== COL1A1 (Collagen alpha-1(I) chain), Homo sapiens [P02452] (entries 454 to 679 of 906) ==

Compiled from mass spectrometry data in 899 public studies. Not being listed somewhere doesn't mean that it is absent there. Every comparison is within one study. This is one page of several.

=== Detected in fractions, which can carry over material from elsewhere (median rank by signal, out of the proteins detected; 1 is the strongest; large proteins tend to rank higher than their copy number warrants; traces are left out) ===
breast, extracellular matrix; rank 1 of 540 (1 study)
stem cells from human exfoliated deciduous teeth, culture medium; rank 2 of 2100 (1 study)
pancreatic stellate cells, culture medium; rank 2 of 2100 (1 study)
myotubes, culture medium; rank 3 of 2500 (1 study)
IMR-90 cells, culture medium; rank 1 of 270 (1 study)
dental pulp stem cells, culture medium; rank 3 of 2300 (1 study)
amniotic mesenchymal stem cells, culture medium; rank 2 of 970 (1 study)
mesenchymal stem cells, culture medium; rank 2 of 950 (1 study)
ASC52telo cells, extracellular vesicles; rank 4 of 3700 (1 study)
bone marrow mesenchymal stromal cells, culture medium; rank 2 of 1100 (2 studies, 2 to 3)
adipose-derived stem cells, culture medium; rank 2 of 700 (1 study)
dermis, guanidine-extractable matrix; rank 1 of 140 (1 study)
mesenchymal stromal cells, extracellular vesicles; rank 4 of 2200 (1 study)
dermal fibroblasts, culture medium; rank 2 of 540 (3 studies, 1 to 12)
skin fibroblasts, extracellular vesicles; rank 2 of 520 (1 study)
blood vessel organoids, secretome; rank 2 of 510 (1 study)
engineered vascular tissue, ECM-enriched extract (guanidine); rank 8 of 7800 (1 study)
SW1573 cells, culture medium; rank 3 of 970 (1 study)
cardiac progenitor cells, extracellular vesicles; rank 3 of 960 (2 studies)
breast fibroblasts, extracellular vesicles; rank 4 of 1100 (1 study)
adipose-derived mesenchymal stem cells, culture medium; rank 2 of 270 (1 study)
cancer-associated fibroblasts, culture medium; rank 6 of 2300 (2 studies, 1 to 11)
appendix, lysosome-enriched fraction; rank 6 of 2100 (1 study)
adipose-derived mesenchymal stromal cells, culture medium; rank 4 of 870 (4 studies, 3 to 18)
bone marrow mesenchymal stem cells, culture medium; rank 4 of 760 (2 studies, 2 to 6)
AC16 cells, extracellular vesicles; rank 7 of 2000 (1 study)
cancer-associated myofibroblasts, culture medium; rank 5 of 1000 (1 study)
fibroblasts, culture medium; rank 4 of 620 (1 study)
mesenchymal stromal cells, culture medium; rank 2 of 150 (1 study)
MRC-5 cells, extracellular vesicles; rank 5 of 860 (2 studies, 3 to 7)
Wharton's jelly mesenchymal stem cells, culture medium; rank 2 of 120 (1 study)
osteochondral explant culture medium, culture medium; rank 4 of 450 (1 study)
ovary, extracellular matrix-enriched fraction; rank 3 of 220 (1 study)
H2228 cells, culture medium; rank 8 of 1300 (1 study)
amniotic fluid, depleted of abundant proteins (Homo sapiens with Human cytomegalovirus); rank 7 of 960 (1 study)
palmar fascia, culture medium; rank 3 of 140 (1 study)
Achilles tendon, fascicles; rank 2 of 59 (1 study)
brain microvessels, microvessels; rank 11 of 1600 (1 study)
kidney tubulointerstitium, extracellular matrix-enriched fraction; rank 12 of 1500 (1 study)
palmar fascia, decellularized extracellular matrix; rank 7 of 430 (1 study)
anterior tibialis tendon, fascicles; rank 3 of 78 (1 study)
lung, extracellular matrix; rank 7 of 320 (1 study)
placenta, extracellular matrix; rank 14 of 1100 (1 study)
fibroblasts, mitochondria; rank 21 of 2300 (1 study)
endometrial stromal cells, culture medium; rank 8 of 340 (2 studies, 2 to 15)
fimbria, extracellular matrix-enriched fraction; rank 5 of 110 (1 study)
brain tumor, extracellular matrix; rank 9 of 340 (1 study)
Achilles tendon, interfascicular matrix; rank 5 of 95 (1 study)
lung cancer cell lines, culture medium; rank 33 of 4100 (1 study)
skin, soluble ECM extract; rank 15 of 700 (1 study)
anterior tibialis tendon, interfascicular matrix; rank 6 of 110 (1 study)
mesenchymal progenitors, culture medium; rank 8 of 190 (1 study)
iPSC-derived cardiomyocytes, culture medium; rank 23 of 1500 (1 study)
omentum, extracellular matrix; rank 16 of 730 (1 study)
cerebellum, extracellular matrix; rank 12 of 390 (1 study)
fallopian tube, extracellular matrix-enriched fraction; rank 7 of 120 (1 study)
brain microvascular endothelial cells, extracellular vesicles; rank 30 of 2200 (2 studies, 26 to 34)
frontal cortex, extracellular matrix; rank 20 of 900 (1 study)
skin, cellular extract; rank 26 of 1500 (1 study)
pancreatic cancer cell lines, culture medium; rank 47 of 4100 (1 study)
glioblastoma cells, culture medium; rank 36 of 2400 (1 study)
glomerulus, extracellular matrix-enriched fraction; rank 25 of 1100 (1 study)
HS-5 cells, culture medium; rank 35 of 1900 (1 study)
iPSC-derived cardiac fibroblast matrix, decellularized extracellular matrix; rank 64 of 5700 (1 study)
cardiac fibroblasts, culture medium; rank 11 of 160 (1 study)
adipocytes, mitochondria; rank 41 of 2000 (1 study)
fibroblasts, organelles; rank 78 of 6700 (1 study)
kidney organoids, extracellular matrix; rank 61 of 3500 (1 study)
dermis, salt-extractable matrix; rank 26 of 640 (1 study)
foreskin fibroblasts, cytoplasm; rank 79 of 5900 (1 study)
prefrontal cortex, extracellular matrix; rank 20 of 350 (1 study)
lung fibroblasts, extracellular matrix; rank 32 of 850 (1 study)
liver, RIPA-insoluble fraction; rank 44 of 1600 (1 study)
hippocampus, extracellular matrix; rank 27 of 500 (1 study)
fibroblasts, nucleus; rank 110 of 6600 (1 study)
cerebral cortex, microvessels; rank 100 of 6100 (1 study)
lung scaffold, decellularized extracellular matrix; rank 31 of 480 (1 study)
hBMSC-TERT cells, culture medium; rank 21 of 180 (1 study)
fibroblasts, organelles (Homo sapiens with Murine respirovirus); rank 130 of 6700 (1 study)
iPSC-derived astrocytes, culture medium; rank 92 of 3100 (1 study)
glioblastoma cells, mitochondria-associated membranes; rank 150 of 7500 (1 study)
aorta, whole extract; rank 63 of 1200 (1 study)
engineered vascular tissue, soluble extract; rank 180 of 8100 (1 study)
ascites, depleted of abundant proteins; rank 42 of 420 (1 study)
fibroblasts, nucleus (Homo sapiens with Murine respirovirus); rank 170 of 6600 (1 study)
subventricular zone, extracellular matrix; rank 55 of 700 (1 study)
cerebral organoids, extracellular vesicles; rank 78 of 1300 (1 study)
U2OS cells, mitochondria; rank 100 of 2100 (1 study)
metastatic melanoma tissue, extracellular vesicles; rank 180 of 6000 (1 study)
aortic valve, core matrisome extract; rank 62 of 740 (1 study)
induced pluripotent stem cells, culture medium; rank 94 of 1600 (1 study)
umbilical vein endothelial cells, culture medium; rank 27 of 120 (1 study)
amniotic epithelial cells, culture medium; rank 74 of 890 (1 study)
vascular smooth muscle cells, extracellular matrix; rank 55 of 480 (1 study)
Man-13 embryonic stem cells, culture medium; rank 120 of 2300 (1 study)
iPSC-derived astrocytes, extracellular vesicles; rank 160 of 3600 (1 study)
foreskin fibroblasts, nucleus; rank 180 of 4500 (1 study)
cerebral organoids, culture medium; rank 24 of 79 (1 study)
cerebrospinal fluid, depleted of abundant proteins; rank 110 of 1500 (2 studies, 98 to 120)
IMR-90 cells, soluble fraction; rank 240 of 7100 (1 study)
cerebrospinal fluid, bead-enriched fraction; rank 87 of 880 (1 study)
pancreatic cells, culture medium; rank 61 of 370 (1 study)
glioma cells, extracellular vesicles; rank 110 of 980 (1 study)
angular gyrus, sarkosyl-insoluble fraction; rank 300 of 7500 (1 study)
podocytes, integrin adhesion complexes; rank 62 of 320 (1 study)
ascites, extracellular vesicles; rank 150 of 1500 (1 study)
HFFF-TERT fibroblasts, cell surface; rank 180 of 1900 (2 studies, 160 to 190)
HCC4011 cells, culture medium; rank 120 of 850 (1 study)
neutrophils, neutrophil extracellular traps; rank 110 of 640 (1 study)
spinal microtissues, culture medium; rank 120 of 830 (1 study)
NALM-6 cells, SMA-resistant membranes; rank 110 of 580 (1 study)
endothelial cell-pericyte junctions, cell-cell junctions; rank 110 of 630 (1 study)
wound fluid, peptide fraction (<30 kDa filtrate); rank 130 of 840 (1 study)
dermal fibroblasts, microfibrils; rank 74 of 270 (1 study)
kidney tubulointerstitium, cellular fraction; rank 210 of 2000 (1 study)
synovial fluid, depleted of abundant proteins; rank 89 of 350 (1 study)
lung, soluble fraction; rank 230 of 2300 (1 study)
PANC-1 cells, extracellular vesicles; rank 250 of 2500 (1 study)
articular cartilage explants, culture medium; rank 110 of 460 (1 study)
MDA-MB-231 cells, culture medium; rank 260 of 2500 (2 studies, 230 to 290)
BxPC-3 cells, culture medium; rank 270 of 2600 (1 study)
amniotic fluid, extracellular vesicles; rank 310 of 3400 (3 studies, 280 to 790)
RPE-1 cells, cell-derived extracellular matrix; rank 190 of 1200 (1 study)
K562 cells, SMA-resistant membranes; rank 150 of 710 (1 study)
IMR-90 cells, insoluble fraction; rank 480 of 7300 (1 study)
H1975 cells, culture medium; rank 200 of 1200 (1 study)
tumoroids, culture medium; rank 160 of 760 (1 study)
placental mesenchymal stromal cells, extracellular vesicles; rank 170 of 880 (1 study)
parietal cortex, extracellular matrix; rank 140 of 590 (1 study)
colorectal cancer organoids, culture medium; rank 370 of 3700 (1 study)
RPE-1 cells, culture medium; rank 120 of 410 (1 study)
blood plasma, perchloric acid-soluble fraction; rank 160 of 660 (1 study)
A549 cells, late endosomes (Homo sapiens with Influenza A virus); rank 550 of 7200 (1 study)
trophectoderm stem cells, cell surface; rank 210 of 1000 (1 study)
iPSC-derived astrocytes, extracellular vesicles (Homo sapiens with JC polyomavirus); rank 400 of 3600 (1 study)
leukocyte- and platelet-rich fibrin, culture medium; rank 200 of 900 (1 study)
PANC-1 cells, culture medium; rank 270 of 1600 (3 studies, 30 to 470)
THP-1 cells, culture medium; rank 310 of 2000 (1 study)
dermal fibroblasts, extracellular matrix; rank 260 of 1400 (1 study)
cerebrospinal fluid, extracellular vesicles; rank 270 of 1300 (1 study)
KM12L4a cells, culture medium; rank 390 of 2700 (1 study)
keratinocytes, culture medium; rank 280 of 1200 (1 study)
blood plasma, depleted of abundant proteins; rank 340 of 1600 (4 studies, 77 to 550)
skin, amyloid fibril extract; rank 370 of 1900 (1 study)
HEK293 cells, culture medium; rank 310 of 1300 (1 study)
HF-TERT fibroblasts, cell surface (Homo sapiens with human cytomegalovirus); rank 360 of 1700 (1 study)
BJ fibroblasts, protein aggregates; rank 340 of 1500 (1 study)
iPSC-derived motor neurons, synaptosomes; rank 510 of 3300 (1 study)
HCC4018 cells, culture medium; rank 360 of 1500 (1 study)
aorta, heparin cation exchange peak; rank 410 of 1900 (1 study)
MEG-01 cells, secretome; rank 470 of 2300 (1 study)
vascular smooth muscle cells, extracellular vesicles; rank 500 of 2300 (2 studies, 5 to 990)
IMR-90 cells, lysosomes; rank 380 of 1300 (1 study)
HIPEC cells, extracellular vesicles; rank 500 of 2200 (1 study)
AsPC-1 cells, culture medium; rank 390 of 1300 (1 study)
HUVEC, extracellular matrix deposit; rank 490 of 1700 (1 study)
C91/PL cells, virions (Homo sapiens with Human T-lymphotropic virus 1); rank 550 of 2100 (1 study)
virions (Human betaherpesvirus 5 with Homo sapiens); rank 540 of 1800 (1 study)
U2OS cells, nucleus; rank 740 of 3100 (1 study)
MCF-7 cells, extracellular vesicles; rank 620 of 2100 (1 study)
HIPEC cells, extracellular vesicles (Homo sapiens with Human betaherpesvirus 5); rank 660 of 2300 (1 study)
liver, low-speed pellet; rank 890 of 3600 (1 study)
BEAS-2B cells, nucleus; rank 900 of 3600 (1 study)
A549 cells, early endosomes (Homo sapiens with Influenza A virus); rank 1500 of 7400 (1 study)
LS1034 cells, culture medium; rank 1400 of 5700 (1 study)

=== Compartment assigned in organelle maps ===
endoplasmic reticulum (UniProt gives secreted and extracellular space); MRC-5 cells, HFFF2 cells, fibroblasts

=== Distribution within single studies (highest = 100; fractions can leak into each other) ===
biliary tract cancer cell lines 100, bone cancer cell lines 17, central nervous system cancer cell lines 14, autonomic ganglia cancer cell lines 13, down to stomach cancer cell lines 2
BT-549 cells 100, HCC1187 cells 18, HCC1569 cells 18, HCC1954 cells 18, down to HCC1937 cells 15
MDA-MB-157 cells 100, SUM149PT cells 13, MCF7 cells 6, BT-20 cells 6, down to CAL-51 cells 5
BT-549 cells 100, MDA-MB-453 cells 8, HCC1937 cells 8, HCC1599 cells 8, down to MDA-MB-468 cells 5
hepatic stellate cells 100, liver sinusoidal endothelial cells 6, Kupffer cells 1, hepatocytes 1
foreskin fibroblasts 100, embryoid bodies 9, induced pluripotent stem cells 5
foreskin fibroblasts 100, embryoid bodies 19, embryonic stem cells 13
foreskin fibroblasts 100, embryoid bodies 18, embryonic stem cells 15
Caki-1 cells 100, A-498 cells 18, Caki-2 cells 10, ACHN cells 3
foreskin fibroblasts 100, 2102Ep cells 2
fibroblastic foci 100, mature scar 56, lung alveoli 12
HFE cells 100
iPSC-derived endothelial cells 100, induced pluripotent stem cells 9, HUVEC 3
fractions of trophectoderm stem cells: whole 100, nanovesicles 45, extracellular vesicles 37
SK-N-AS cells 100, CAL-33 cells 22, Jurkat cells 16, HEK293T cells 12
skull 100, pelvis 5, vertebra 3
white adipose tissue 100, stromal vascular fraction 10, adipocytes 7
U2OS cells 100, RPE1 cells 9, HEK293T cells 5, HCT116 cells 4
SNU-182 cells 100, SNU-387 cells 7, Huh7 cells 1, PH5CH hepatocytes 1, down to HLF cells 1
LPS141 cells 100, NCI-H1975 cells 4
cancer-associated fibroblasts culture medium 100, lung cancer cell lines culture medium 10, colorectal cancer cell lines culture medium 8, pancreatic cancer cell lines culture medium 7
SNU-182 cells 100, SNU-387 cells 7, Huh7 cells 1, PH5CH cells 1, down to HLF cells 1
fractions of blood plasma: depleted of abundant proteins 100
astrocytes 100, GIN8 cells 29, GIN28 cells 28, GIN31 cells 8
astrocytes membranes 100, GIN8 cells membranes 66, GIN28 cells membranes 57, GIN31 cells membranes 35
pancreatic stellate cells 100, PANC-1 and stellate cell co-culture 19
pancreatic stellate cells 100, PANC-1 and stellate cell co-culture 24
SK-OV-3 cells 100, CaOV3 cells 84, ES-2 cells 40, A2780 cells 16
gastric tumor stroma 100, gastric tumor tissue immune cells 33, gastric tumor tissue 4
BT-549 cells 100, MCF10A cells 1, MDA-MB-231 cells 1

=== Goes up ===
6 Gy irradiation (48 h) vs untreated, in PBRM1 knockout cells — human 1BR3-hTERT immortalized fibroblasts — 1.7× (n=2)
doxycycline-induced EWSR1-FLI1 knockdown vs untreated — human A673 Ewing sarcoma cells with doxycycline-inducible EWSR1-FLI1 shRNA — 4.2× (n=3)
TGF-β1 (2 ng/ml, days 7-13) vs untreated, both at day 13 — primary human alveolar type 2 epithelial cells cultured in decellularized human lung slices (newly synthesized proteins) — 2.9× (n=4)
inflammatory cytokines (TNF-alpha, IL-6, sIL-6R) vs untreated — culture medium of human articular cartilage explants — 18× (n=3, technical repeats)
osteogenic induction for 14 days vs growth medium (day 0), mock control cells — human ASC/TERT1 adipose-derived mesenchymal stem cells carrying an empty vector — 3.4× (n=3)
osteogenic induction for 14 days vs growth medium (day 0), control shRNA cells — human ASC/TERT1 adipose-derived mesenchymal stem cells carrying a control shRNA vector — 2.9× (n=3)
preterm vs term birth, on day 1 of life — circulating extracellular vesicles from blood plasma of preterm neonates vs circulating extracellular vesicles from blood plasma of term neonates — 3× (n=5)
active MSC-EV preparations vs platelet lysate EV control — extracellular vesicles from conditioned medium of human bone marrow mesenchymal stromal cells vs extracellular vesicles prepared from unconditioned platelet lysate-supplemented culture medium — 17× (n=3)
BT-549 triple-negative breast cancer cells vs non-tumorigenic MCF-10A cells — human BT-549 breast cancer cells vs human MCF-10A breast epithelial cells — 98× (n=9)
high-grade (degraded) vs low-grade (intact) cartilage from the same patients — chondrocytes freshly isolated from knee cartilage of people with osteoarthritis — 1.5× (n=68)
development group (neonates and infants) vs children and adults — brain microvessels isolated from post-mortem human cortex — 3.8× (n=10)
colorectal cancer vs adenoma — colorectal carcinoma tissue vs colorectal adenoma tissue — 3.7× (n=30)
colorectal adenocarcinoma vs matched benign colonic mucosa — colorectal adenocarcinoma tissue of colorectal cancer patients vs colonic mucosa of colorectal cancer patients — 2.1× (n=15)
wild-type anastellin (30 µM, 24 h) vs untreated — conditioned basal media from primary human coronary artery smooth muscle cells — 2× (n=3)
L37AY40A mutant anastellin (30 µM, 24 h) vs untreated — conditioned basal media from primary human coronary artery smooth muscle cells — 3× (n=3)
covalent PIN1 inhibitor CL41 vs DMSO — cultured human cells — 1.4× (n=2)
covalent PIN1 inhibitor CL71 vs DMSO — cultured human cells — 1.5× (n=2)
covalent PIN1 inhibitor CL74 vs DMSO — cultured human cells — 1.4× (n=2)
embryoid bodies vs iPSCs — embryoid bodies differentiated from human hi12 iPSCs vs human hi12 induced pluripotent stem cells — 1.9× (n=3)
embryoid body differentiation vs undifferentiated stem cells — embryoid bodies differentiated from human H9 embryonic stem cells vs human H9 embryonic stem cells — 1.4× (n=3)
Barrett's esophagus vs normal esophagus — esophageal biopsies from humans — 4.2× (n=5)
doxycycline-induced EWSR1-FLI1 knockdown vs untreated — human EW-22 Ewing sarcoma cells with doxycycline-inducible EWSR1-FLI1 shRNA — 1.7× (n=3)
doxycycline-induced EWSR1-FLI1 knockdown vs untreated — human EW-7 Ewing sarcoma cells with doxycycline-inducible EWSR1-FLI1 shRNA — 1.8× (n=3)
Alzheimer's disease (Braak 4-6) vs non-demented controls (Braak 0-3) — frontal cortex tissue homogenates from human donors — 1.9× (n=30)
USP18 knockout vs wild type, both treated with IFN — human HAP1 cells — 3.5× (n=3)
IFNα2a vs untreated, in USP18 knockout — human HAP1 cells — 2× (n=3)
TGFB1 (10 ng/mL, 48 h) vs untreated — human HCCLM3 hepatocellular carcinoma cells — quantified only in TGFB1 (n=3)
MG132 vs DMSO in complete medium — human HEK293T cells — 3.4× (n=4)
MG132 vs DMSO in cysteine-free medium — human HEK293T cells — 2.4× (n=4)
PRMT6 knockout vs none, both in JMJD5 knockout cells — human HepG2 cells — 1.7× (n=3)